Title: Chlorocebus sabaeus ITGB3, Integrin beta

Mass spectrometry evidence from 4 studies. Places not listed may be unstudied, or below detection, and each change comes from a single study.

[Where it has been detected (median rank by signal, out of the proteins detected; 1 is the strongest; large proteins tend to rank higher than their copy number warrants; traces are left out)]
Vero E6 cells | no. 910 of 5100 (2 studies, 370 to 1500)
Vero E6 cells (Chlorocebus sabaeus with Severe acute respiratory syndrome coronavirus 2) | no. 900 of 4400 (3 studies, 570 to 2000)
COS-7 cells | no. 2900 of 7900 (1 study)